== USP9X, ubiquitinyl hydrolase 1 in Sus scrofa [A0A287ACW6] ==

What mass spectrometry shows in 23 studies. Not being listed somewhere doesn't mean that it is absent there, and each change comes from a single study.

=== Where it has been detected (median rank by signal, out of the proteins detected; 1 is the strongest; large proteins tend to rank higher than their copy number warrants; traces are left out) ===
• anterior pituitary cells | no. 530 of 6400 (1 study)
• endometrium | no. 670 of 5100 (1 study)
• skeletal muscle | no. 590 of 3000 (1 study)
• granulosa cells | no. 780 of 3700 (2 studies, 720 to 850)
• cerebral cortex | no. 870 of 4600 (1 study)
• cecum | no. 910 of 3500 (1 study)
• oocytes | no. 650 of 1700 (1 study)
• stomach pylorus | no. 980 of 3000 (1 study)
• caudate nucleus | no. 1300 of 5100 (1 study)
• pancreatic ductal organoids | no. 1600 of 8300 (1 study)
• heart | no. 930 of 2400 (1 study)
• duodenum | no. 1200 of 3500 (1 study)
• proximal colon | no. 1200 of 3500 (1 study)
• ileum | no. 1200 of 3300 (1 study)
• IPEC-J2 cells | no. 990 of 2000 (1 study)
• right atrium | no. 1600 of 5200 (1 study)
• left atrium | no. 1600 of 5200 (1 study)
• heart left ventricle | no. 1300 of 3500 (1 study)
• lung | no. 1200 of 2800 (2 studies, 540 to 1900)
• right ventricle | no. 1600 of 5000 (1 study)
• liver | no. 1800 of 5600 (1 study)
• lung lower lobe | no. 1300 of 3200 (1 study)
• left ventricle | no. 1700 of 5000 (1 study)
• jejunum | no. 1500 of 3500 (1 study)
• lung upper lobe | no. 1400 of 2900 (1 study)
• pituitary gland | no. 2200 of 6400 (1 study)
• pancreas | no. 2200 of 6500 (2 studies, 2100 to 2200)
• lung | no. 2200 of 6100 (1 study)
• kidney | no. 1900 of 3300 (1 study)
• longissimus dorsi muscle | no. 2400 of 5100 (1 study)
• stomach fundus | no. 1600 of 2400 (1 study)

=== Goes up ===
• longissimus dorsi muscle of small-body Lijiang pigs; 6 months vs 0 months old, small-body Lijiang pigs: 2.2-fold (n=3)